# UQCRC1 – Ubiquinol-cytochrome c reductase core protein 1, Sus scrofa

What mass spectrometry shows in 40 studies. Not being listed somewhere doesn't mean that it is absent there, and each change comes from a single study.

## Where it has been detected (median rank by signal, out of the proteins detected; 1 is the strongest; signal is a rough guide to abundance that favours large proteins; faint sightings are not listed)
right atrium [no. 37 of 5200 (1 study)]
right ventricle [no. 39 of 5000 (1 study)]
left atrium [no. 40 of 5200 (1 study)]
heart left ventricle [no. 54 of 2400 (2 studies, 37 to 70)]
left ventricle [no. 85 of 5000 (1 study)]
heart [no. 55 of 1400 (1 study)]
caudate nucleus [no. 120 of 5100 (1 study)]
heart [no. 85 of 2400 (1 study)]
kidney [no. 120 of 3300 (1 study)]
cerebral cortex [no. 150 of 4600 (1 study)]
longissimus dorsi muscle [no. 160 of 5100 (1 study)]
vocal fold [no. 100 of 1600 (1 study)]
sperm [no. 110 of 1700 (1 study)]
proximal colon [no. 160 of 3500 (1 study)]
sperm [no. 120 of 1500 (2 studies, 62 to 180)]
fermented sausage (Sus scrofa with Lactococcus lactis) [no. 150 of 1900 (1 study)]
skeletal muscle [no. 160 of 1900 (2 studies, 100 to 220)]
jejunum [no. 240 of 3500 (1 study)]
anterior pituitary cells [no. 370 of 6400 (1 study)]
liver [no. 300 of 3700 (2 studies, 240 to 370)]
pancreatic ductal organoids [no. 450 of 8300 (1 study)]
breast [no. 240 of 2200 (1 study)]
peripheral blood mononuclear cells [no. 290 of 2800 (1 study)]
artery [no. 270 of 2100 (1 study)]
IPEC-J2 cells (Sus scrofa with Salmonella enterica) [no. 280 of 2100 (1 study)]
ileum [no. 350 of 3300 (1 study)]
pancreas [no. 490 of 6500 (2 studies, 430 to 560)]
IPEC-J2 cells [no. 280 of 2000 (1 study)]
granulosa cells [no. 400 of 3700 (2 studies, 330 to 460)]
endometrium [no. 510 of 5100 (1 study)]
cecum [no. 430 of 3500 (1 study)]
bladder urothelium [no. 170 of 490 (1 study)]
glomerulus [no. 310 of 1400 (1 study)]
distal colon [no. 500 of 3200 (1 study)]
lung lower lobe [no. 530 of 3200 (1 study)]
lung upper lobe [no. 510 of 2900 (1 study)]
airway leukocytes [no. 470 of 2400 (1 study)]
lung [no. 690 of 4600 (1 study)]
lung [no. 720 of 4200 (2 studies, 410 to 1000)]
skeletal muscle [no. 340 of 780 (1 study)]
pituitary gland [no. 1000 of 6400 (1 study)]
jejunum [no. 470 of 1300 (1 study)]
stomach fundus [no. 640 of 2400 (1 study)]
duodenum [no. 780 of 3500 (1 study)]
jejunum (Sus scrofa domesticus with Porcine epidemic diarrhea virus) [no. 560 of 1300 (1 study)]
small intestine submucosa [no. 630 of 1300 (1 study)]
oocytes [no. 870 of 1700 (1 study)]
stomach pylorus [no. 1200 of 3000 (1 study)]

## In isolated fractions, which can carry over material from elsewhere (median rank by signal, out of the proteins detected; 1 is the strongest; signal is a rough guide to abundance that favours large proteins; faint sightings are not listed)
gastric parietal cells, stimulation-associated vesicles [no. 45 of 2400 (1 study)]
gastric parietal cells, tubulovesicles [no. 76 of 2400 (1 study)]
artery, decellularized extracellular matrix [no. 230 of 2400 (1 study)]
liver, microsomes [no. 390 of 1600 (1 study)]
liver, microsomes [no. 520 of 1800 (1 study)]

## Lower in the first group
Duchenne muscular dystrophy model (DMD exon 52 deletion) vs wild type — skeletal muscle (tibialis cranialis) of 3.5-month-old pigs — 2× (n=3)